== Nfrkb – Nuclear factor related to kappa-B-binding protein, Mus musculus ==

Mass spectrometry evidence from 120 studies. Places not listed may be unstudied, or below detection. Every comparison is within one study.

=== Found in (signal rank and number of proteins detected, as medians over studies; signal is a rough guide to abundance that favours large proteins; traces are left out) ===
Th17 cells [#1900 of 6000 (1 study)]
B cells [#2100 of 6000 (3 studies, 2000 to 2400)]
Th2 cells [#2400 of 7200 (2 studies, 2100 to 2700)]
activated B cells [#2500 of 7800 (2 studies, 2200 to 2800)]
B16-F10 cells [#2500 of 7400 (1 study)]
spleen B cells [#2300 of 5900 (2 studies, 2000 to 2700)]
naive CD4+ T cells [#2000 of 4200 (2 studies, 1800 to 2200)]
embryonic stem cells [#2600 of 6200 (12 studies, middle half 1900 to 3100)]
hepatoma cells [#3200 of 8600 (1 study)]
MH22a cells [#2800 of 6300 (1 study)]
activated CD4+ T cells [#2400 of 4600 (2 studies, 2100 to 2800)]
lymph node T cells [#3100 of 7000 (1 study)]
colon epithelial cells [#3200 of 7300 (2 studies, 3000 to 3400)]
pluripotent stem cells [#3200 of 7000 (1 study)]
microglia [#3300 of 7000 (5 studies, 2700 to 3700)]
blood progenitor cells [#3500 of 8300 (1 study)]
ML-1 cells [#3300 of 7000 (1 study)]
kidney [#3600 of 8300 (2 studies, 1800 to 5500)]
CD4+ T cells [#3400 of 7100 (5 studies, 3000 to 4800)]
CD8+ T cells [#3300 of 6800 (9 studies, middle half 3300 to 3900)]
spinal cord macrophages [#3700 of 8400 (1 study)]
MIN6 cells [#3800 of 8300 (1 study)]
glomeruli [#4200 of 9700 (1 study)]
bone marrow-derived macrophages [#3800 of 7800 (3 studies, 3200 to 4300)]
blastocyst [#3100 of 5200 (2 studies, 3000 to 3200)]
late 1-cell embryo [#3200 of 5200 (2 studies, 2600 to 3700)]
retina [#3700 of 7300 (3 studies, 2300 to 4200)]
colon epithelium (Mus musculus with Citrobacter rodentium) [#3600 of 6300 (1 study)]
CGR8 cells [#3500 of 6000 (1 study)]
preCFU-E bone marrow progenitors [#3100 of 4400 (1 study)]
E0771 cells [#3600 of 6000 (1 study)]
N9 microglia [#3700 of 6300 (1 study)]
embryonic fibroblasts [#4100 of 7700 (4 studies, 2900 to 6300)]
natural killer cells [#3300 of 4600 (1 study)]
T cells [#3900 of 6800 (2 studies, 3200 to 4700)]
NSC-34 cells [#3800 of 6300 (1 study)]
spermatocytes [#4100 of 7000 (1 study)]
MutuDC cells [#4000 of 6400 (1 study)]
embryo head [#4400 of 7400 (1 study)]
NIH-3T3 cells [#3800 of 5700 (1 study)]
cytotoxic T cells [#4100 of 6400 (2 studies, 3900 to 4300)]
γδT17 cells [#4000 of 6100 (1 study)]
gastruloids [#3800 of 5500 (1 study)]
round spermatids [#4300 of 7000 (1 study)]
spermatogonia [#4400 of 7300 (1 study)]
testis [#5100 of 9600 (2 studies, 4500 to 5700)]
brain [#5600 of 11000 (1 study)]
cortical neurons [#5100 of 8600 (1 study)]
liver [#4600 of 7000 (5 studies, 4000 to 5600)]
bone marrow inflammatory monocytes [#4600 of 6700 (1 study)]
hepatocytes [#4800 of 7100 (2 studies, 4400 to 5100)]
intestinal epithelial cells [#4900 of 7300 (1 study)]
IMG microglial cells [#5100 of 7700 (2 studies, 4700 to 5500)]
ovary [#5400 of 7900 (1 study)]
thymus [#5400 of 8000 (1 study)]

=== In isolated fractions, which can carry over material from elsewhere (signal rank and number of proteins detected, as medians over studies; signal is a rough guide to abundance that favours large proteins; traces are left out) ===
embryonic stem cells, nuclear extract [#630 of 3800 (1 study)]
embryonic fibroblasts, chromatin gradient fraction 2 [#500 of 1900 (1 study)]
embryonic stem cells, mitotic chromosomes [#680 of 3100 (1 study)]
embryonic stem cells, chromatin [#780 of 3900 (4 studies, 670 to 1000)]
embryonic stem cells, nucleus [#1100 of 4900 (2 studies, 660 to 1500)]
pluripotent stem cells, chromatin [#1200 of 5600 (1 study)]

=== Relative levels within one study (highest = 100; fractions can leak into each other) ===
MII oocytes 100, late 1-cell embryo 87, blastocyst 69, morula 44, down to late 2-cell embryo 23
microglia 100, cultured microglia 12, BV-2 cells 11
fractions of neural stem cells: nucleus 100, cytosol 29, whole 26

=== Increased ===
anti-CD40 (40 h) vs naive, in B cells purified from lymph nodes of adult C57BL/6 mice: 1.5x (n=3)
2iL to serum/LIF for 3 days vs 2iL, in mouse E14Tg2a embryonic stem cells: 1.7x (n=3)
treated vs untreated, in ileum of mice: quantified only in ileum treated (n=8)

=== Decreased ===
activated vs naive, in primary B cells from mouse lymph nodes: 1.8x (n=3)
LPS and IL-4 (24 h) vs naive, in CD19+ B cells sorted from lymph nodes of adult C57BL/6 mice: 2.9x (n=3)
Compound 27 Elovl1 inhibitor (7 days) vs vehicle, in membrane fraction of bone marrow cells from INR leukemic mice co-cultured with bone marrow endothelial cells: 2.5x (n=3)
DSS colitis day 10 vs healthy, in decellularized extracellular matrix of colon from mice: 1.6x (n=5)
NMDA-induced chemical LTD vs untreated, in primary cortical neurons cultured from E16.5 C57BL/6 mouse embryos: 1.3x (n=4)
late 2-cell embryo vs late 1-cell embryo, in mouse oocytes and preimplantation embryos: 3.7x (n=3)
IL-4 vs untreated, in cultured primary mouse mast cells: 1.7x (n=4)
IgE and IL-4 vs untreated, in cultured primary mouse mast cells: 1.8x (n=4)

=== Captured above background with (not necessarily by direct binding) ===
β4-mCherry pull-down vs mCherry alone, in anti-mCherry immunoprecipitates from lentivirally transduced primary cortical neurons of mouse embryos cultured in vitro: quantified only in β4 bait (n=4)
β23-mCherry pull-down vs mCherry alone, in anti-mCherry immunoprecipitates from lentivirally transduced primary cortical neurons of mouse embryos cultured in vitro: quantified only in β23 bait (n=4)
TAF3 reader-BASU pull-down vs nuclear BASU alone, in streptavidin pull-downs of nuclear lysates from mouse embryonic stem cells expressing BASU-tagged constructs: 7.5x (n=4)
flow-sorted mitotic chromosomes vs mitotic lysate pellet, in mitotic lysate pellet of metaphase-arrested mouse E14Tg2a embryonic stem cells: 4.9x (n=3)
Flag-SUZ12-L pull-down vs untagged Suz12 knockout, in anti-FLAG pull-downs from nuclear extracts of mouse embryonic stem cells: quantified only in SUZ12-L rescue (n=3)
anti-PER2 immunoprecipitation vs IgG control, wild-type extract, in immunoprecipitates from liver nuclear extracts of mice: 7x (n=2)
anti-PER2 immunoprecipitation from wild-type vs Per1/2 knockout extract, in immunoprecipitates from liver nuclear extracts of mice: 4.7x (n=2)
BIN1 isoform 1-TurboID vs cytosolic TurboID proximity labeling, in streptavidin pull-downs of TurboID-biotinylated proteins from mouse N2a neuroblastoma cells stably expressing TurboID, labelled with 50 µM biotin for 30 min: 6.1x (n=3)

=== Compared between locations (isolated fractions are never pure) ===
nuclear extract vs cytosolic fraction, in fractions of E14 mouse embryonic stem cells: quantified only in Nuclear extract (n=2)
kidney vs liver, ZT4, in Mus musculus nuclear extract: 1.5x lower (n=3)
nucleus vs whole cell input, in mouse neural stem cells: 3.9x higher (n=4)
nucleus vs cytosol, in mouse neural stem cells: 3.5x higher (n=4)

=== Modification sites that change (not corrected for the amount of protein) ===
S1288 phosphorylation (Q6PIJ4): day 3 vs day 1 after plating, Erk1 R84H, in mouse NIH3T3 cell clones stably expressing human Erk1: 2.9x lower (n=3)
S176 phosphorylation (Q6PIJ4): quizartinib (24 h) vs untreated, in mouse Ba/F3 cells expressing FLT3-ITD with the insertion in the juxtamembrane domain: 8.2x higher (n=4)
S178 phosphorylation (Q6PIJ4): 72 h of epiblast-like cell induction vs untreated, in mouse embryonic stem cells (E14TG2a) differentiated towards epiblast-like cells: 4.2x higher (n=4)
S180 phosphorylation (Q6PIJ4): quizartinib (24 h) vs untreated, in mouse Ba/F3 cells expressing FLT3-ITD with the insertion in the juxtamembrane domain: 8.2x higher (n=4)
S228 phosphorylation (Q6PIJ4): TNF vs untreated, both insulin-stimulated, in mouse 3T3-L1 adipocytes differentiated in culture: 1.7x lower (n=4)
S228 phosphorylation (Q6PIJ4): TNF vs untreated, both unstimulated, in mouse 3T3-L1 adipocytes differentiated in culture: 2.1x lower (n=4)
S228 phosphorylation (Q6PIJ4): quizartinib (24 h) vs untreated, in mouse Ba/F3 cells expressing FLT3-ITD with the insertion in the juxtamembrane domain: 2.3x higher (n=4)
S347 phosphorylation (Q6PIJ4): EPO vs untreated, wild-type JAK2, in mouse Ba/F3 pro-B cells expressing JAK2: 2.6x lower (n=4)
S347 phosphorylation (Q6PIJ4): ruxolitinib and EPO vs EPO alone, wild-type JAK2, in mouse Ba/F3 pro-B cells expressing JAK2: 2.7x higher (n=4)
S351 phosphorylation (Q6PIJ4): insulin stimulation vs no insulin, both untreated, in 3T3-L1 adipocytes differentiated in culture from fibroblasts: 2.2x lower (n=4)
S351 phosphorylation (Q6PIJ4): EPO vs untreated, wild-type JAK2, in mouse Ba/F3 pro-B cells expressing JAK2: 2.7x lower (n=4)
S351 phosphorylation (Q6PIJ4): ruxolitinib and EPO vs EPO alone, wild-type JAK2, in mouse Ba/F3 pro-B cells expressing JAK2: 3.2x higher (n=4)
S493 phosphorylation (Q6PIJ4): HBSS starvation (1 h) vs fed DMEM, in ULK1-re-expressing cells, in ULK1/ULK2 double knockout mouse embryonic fibroblasts: 1.8x higher (n=5)
S884 phosphorylation (Q6PIJ4): insulin (100 nM, 10 min) vs no insulin, in control cells, in mouse 3T3-L1 adipocytes differentiated in culture: 1.5x higher (n=6)
S884 phosphorylation (Q6PIJ4): chronic insulin vs untreated, both insulin-stimulated, in mouse 3T3-L1 adipocytes differentiated in culture: 1.6x lower (n=4)